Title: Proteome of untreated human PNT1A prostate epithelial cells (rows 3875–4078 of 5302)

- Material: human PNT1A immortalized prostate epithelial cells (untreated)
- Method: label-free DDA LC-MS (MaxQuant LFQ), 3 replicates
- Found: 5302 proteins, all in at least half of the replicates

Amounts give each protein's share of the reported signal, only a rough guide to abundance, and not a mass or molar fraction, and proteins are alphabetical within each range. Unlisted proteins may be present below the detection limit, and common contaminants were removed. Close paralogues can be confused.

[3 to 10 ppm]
Gene	Description
AAGAB	Alpha- and gamma-adaptin-binding protein p34
AASS	Alpha-aminoadipic semialdehyde synthase, mitochondrial
ACBD6	Acyl-CoA-binding domain-containing protein 6
ADD2	Beta-adducin
AFG2B	ATPase family gene 2 protein homolog B
AIFM2	Ferroptosis suppressor protein 1
AJUBA	LIM domain-containing protein ajuba
AKAP8	A-kinase anchor protein 8
AKT1S1	Proline-rich AKT1 substrate 1
AMBRA1	Activating molecule in BECN1-regulated autophagy protein 1
ANKRD17	Ankyrin repeat domain-containing protein 17
AR	Androgen receptor
ARIH2	E3 ubiquitin-protein ligase ARIH2
ASAP2	Arf-GAP with SH3 domain, ANK repeat and PH domain-containing protein 2
ATAT1	Alpha-tubulin N-acetyltransferase 1
ATG16L1	Autophagy-related protein 16-1
BCKDK	Branched-chain alpha-ketoacid dehydrogenase kinase
BRD1	Bromodomain-containing protein 1
BUB1B	Mitotic checkpoint serine/threonine-protein kinase BUB1 beta
C2orf49	Ashwin
CA2	Carbonic anhydrase 2
CA8	Carbonic anhydrase-related protein
CACTIN	Splicing factor Cactin
CALCOCO1	Calcium-binding and coiled-coil domain-containing protein 1
CCNB2	G2/mitotic-specific cyclin-B2
CCP110	Centriolar coiled-coil protein of 110 kDa
CD70	CD70 antigen
CDC16	Cell division cycle protein 16 homolog
CDK7	Cyclin-dependent kinase 7
CENPU	Centromere protein U
CNPY3	Protein canopy homolog 3
CPSF4	Cleavage and polyadenylation specificity factor subunit 4
CSPG4	Chondroitin sulfate proteoglycan 4
CTNNAL1	Alpha-catulin
CUL9	Cullin-9
DDA1	DET1- and DDB1-associated protein 1
DEGS1	Sphingolipid delta(4)-desaturase DES1
DENND4C	DENN domain-containing protein 4C
DHTKD1	2-oxoadipate dehydrogenase complex component E1
DLGAP4	Disks large-associated protein 4
DNTTIP1	Deoxynucleotidyltransferase terminal-interacting protein 1
DOCK10	Dedicator of cytokinesis protein 10
DTNB	Dystrobrevin beta
DUS3L	tRNA-dihydrouridine(47) synthase [NAD(P)(+)]-like
ERMP1	Endoplasmic reticulum metallopeptidase 1
FAM120C	Constitutive coactivator of PPAR-gamma-like protein 2
FAM169A	Soluble lamin-associated protein of 75 kDa
FASTKD5	FAST kinase domain-containing protein 5, mitochondrial
GCFC2	Intron Large complex component GCFC2
GLE1	mRNA export factor GLE1
GM2A	Ganglioside GM2 activator
GMPR2	GMP reductase 2
GNB4	Guanine nucleotide-binding protein subunit beta-4
GNL3L	Guanine nucleotide-binding protein-like 3-like protein
GOLGA7	Golgin subfamily A member 7
GON7	EKC/KEOPS complex subunit GON7
GPT2	Alanine aminotransferase 2
GTF2A1	Transcription initiation factor IIA subunit 1
GTF2A2/ANKRD11	Transcription initiation factor IIA subunit 2
GTF2E1	General transcription factor IIE subunit 1
GTF2E2	Transcription initiation factor IIE subunit beta
GULP1	PTB domain-containing engulfment adapter protein 1
HDHD2	Haloacid dehalogenase-like hydrolase domain-containing protein 2
HEATR3	HEAT repeat-containing protein 3
HERC1	Probable E3 ubiquitin-protein ligase HERC1
HIP1R	Huntingtin-interacting protein 1-related protein
HOOK2	Protein Hook homolog 2
HS1BP3	HCLS1-binding protein 3
HSF1	Heat shock factor protein 1
IFIT2	Interferon-induced protein with tetratricopeptide repeats 2
IGSF8	Immunoglobulin superfamily member 8
INPP1	Inositol polyphosphate 1-phosphatase
INTS11	Integrator complex subunit 11
INTS13	Integrator complex subunit 13
INTS6	Integrator complex subunit 6
INTS9	Integrator complex subunit 9
ISCU	Iron-sulfur cluster assembly enzyme ISCU
ISG20	Interferon-stimulated gene 20 kDa protein
ISOC2	Isochorismatase domain-containing protein 2
ITM2B	Integral membrane protein 2B
L1RE1	LINE-1 retrotransposable element ORF1 protein
LAMB2	Laminin subunit beta-2
LCN2	Neutrophil gelatinase-associated lipocalin
LETMD1	LETM1 domain-containing protein 1
LIPA	Lysosomal acid lipase/cholesteryl ester hydrolase
LPCAT3	Lysophospholipid acyltransferase 5
LPGAT1	Acyl-CoA:lysophosphatidylglycerol acyltransferase 1
LTN1	E3 ubiquitin-protein ligase listerin
LXN	Latexin
LYRM2	LYR motif-containing protein 2
LZIC	Protein LZIC
MANBA	Beta-mannosidase
MAP7D1	MAP7 domain-containing protein 1
MAPRE2	Microtubule-associated protein RP/EB family member 2
MCM3AP	Germinal-center associated nuclear protein
MCRIP1	Mapk-regulated corepressor-interacting protein 1
MGST3	Glutathione S-transferase 3, mitochondrial
MINDY4	Probable ubiquitin carboxyl-terminal hydrolase MINDY-4
MISP	Mitotic interactor and substrate of PLK1
MLF2	Myeloid leukemia factor 2
MORC3	MORC family CW-type zinc finger protein 3
MRPL30	Large ribosomal subunit protein uL30m
MSTO1	Protein misato homolog 1
MT-ATP8	ATP synthase F(0) complex subunit 8
MT-ND4	NADH-ubiquinone oxidoreductase chain 4
MTA3	Metastasis-associated protein MTA3
MTCL1	Microtubule cross-linking factor 1
MTERF4	Transcription termination factor 4, mitochondrial
MTX3	Metaxin-3
NAA40	N-alpha-acetyltransferase 40
NAGLU	Alpha-N-acetylglucosaminidase
NBEA	Neurobeachin
NBR1	Next to BRCA1 gene 1 protein
NDUFAF7	Protein arginine methyltransferase NDUFAF7, mitochondrial
NDUFS5	NADH dehydrogenase [ubiquinone] iron-sulfur protein 5
NGLY1	Peptide-N(4)-(N-acetyl-beta-glucosaminyl)asparagine amidase
NOB1	RNA-binding protein NOB1
NOP53	Ribosome biogenesis protein NOP53
NOTCH2	Neurogenic locus notch homolog protein 2
NPC2	NPC intracellular cholesterol transporter 2
NRF1	Nuclear respiratory factor 1
NSA2	Ribosome biogenesis protein NSA2 homolog
NSD2	Histone-lysine N-methyltransferase NSD2
ORC2	Origin recognition complex subunit 2
OSBPL3	Oxysterol-binding protein-related protein 3
OTUD7B	OTU domain-containing protein 7B
PANK4	4'-phosphopantetheine phosphatase
PARP2	Poly [ADP-ribose] polymerase 2
PARP4	Protein mono-ADP-ribosyltransferase PARP4
PDLIM2	PDZ and LIM domain protein 2
PHF10	PHD finger protein 10
PHF8	Histone lysine demethylase PHF8
PI4KB	Phosphatidylinositol 4-kinase beta
PITX1	Pituitary homeobox 1
PLEKHO2	Pleckstrin homology domain-containing family O member 2
PLS1	Plastin-1
PNPLA8	Calcium-independent phospholipase A2-gamma
POLB	DNA polymerase beta
PPAN	Suppressor of SWI4 1 homolog
PQBP1	Polyglutamine-binding protein 1
PRKACB	cAMP-dependent protein kinase catalytic subunit beta
PRORP	Mitochondrial ribonuclease P catalytic subunit
PTPRF	Receptor-type tyrosine-protein phosphatase F
PXDN	Peroxidasin homolog
QTRT1	Queuine tRNA-ribosyltransferase catalytic subunit 1
RAB34	Ras-related protein Rab-34
RAC2	Ras-related C3 botulinum toxin substrate 2
RBM38/RBM24	RNA-binding protein 38
RCL1	RNA 3'-terminal phosphate cyclase-like protein
RDH14	Retinol dehydrogenase 14
RELB	Transcription factor RelB
RICTOR	Rapamycin-insensitive companion of mTOR
RINT1	RAD50-interacting protein 1
RIPOR1	Rho family-interacting cell polarization regulator 1
RNASEH2B	Ribonuclease H2 subunit B
RNF114	E3 ubiquitin-protein ligase RNF114
RNF14	E3 ubiquitin-protein ligase RNF14
RPL22L1	Ribosomal protein eL22-like
RSBN1	Lysine-specific demethylase 9
SAMD4A	Protein Smaug homolog 1
SAP30BP	SAP30-binding protein
SAPCD2	Suppressor APC domain-containing protein 2
SCLY	Selenocysteine lyase
SELENOO	Protein adenylyltransferase SelO, mitochondrial
SLC4A2	Anion exchange protein 2
SMTN	Smoothelin
SNX15	Sorting nexin-15
SNX24	Sorting nexin-24
SPG7	Mitochondrial inner membrane m-AAA protease component paraplegin
SREK1	Splicing regulatory glutamine/lysine-rich protein 1
STARD7	StAR-related lipid transfer protein 7, mitochondrial
STK39	STE20/SPS1-related proline-alanine-rich protein kinase
STX10	Syntaxin-10
STX16	Syntaxin-16
SUPT4H1	Transcription elongation factor SPT4
SYNJ2	Synaptojanin-2
TAF4	Transcription initiation factor TFIID subunit 4
TAF6L	TAF6-like RNA polymerase II p300/CBP-associated factor-associated factor 65 kDa subunit 6L
TBCC	Tubulin-specific chaperone C
TBCEL	Tubulin-specific chaperone cofactor E-like protein
TCAF1	TRPM8 channel-associated factor 1
TIMM8A	Mitochondrial import inner membrane translocase subunit Tim8 A
TOR2A	Torsin-2A
TRIM38	E3 ubiquitin-protein ligase TRIM38
TSPO	Translocator protein
TUT4	Terminal uridylyltransferase 4
UAP1L1	UDP-N-acetylhexosamine pyrophosphorylase-like protein 1
UBE2G1	Ubiquitin-conjugating enzyme E2 G1
UNC119B	Protein unc-119 homolog B
URB1	Nucleolar pre-ribosomal-associated protein 1
USE1	Vesicle transport protein USE1
USP13	Ubiquitin carboxyl-terminal hydrolase 13
UTP11	Probable U3 small nucleolar RNA-associated protein 11
UTP23	rRNA-processing protein UTP23 homolog
VIPAS39	Spermatogenesis-defective protein 39 homolog
VPS26C	Vacuolar protein sorting-associated protein 26C
VPS33B	Vacuolar protein sorting-associated protein 33B
VPS39	Vam6/Vps39-like protein
WDR44	WD repeat-containing protein 44
YEATS4	YEATS domain-containing protein 4
ZC3H7A	Zinc finger CCCH domain-containing protein 7A
ZC3HAV1L	Zinc finger CCCH-type antiviral protein 1-like
ZFC3H1	Zinc finger C3H1 domain-containing protein
ZNG1A/ZNG1B/ZNG1E/…	Zinc-regulated GTPase metalloprotein activator 1A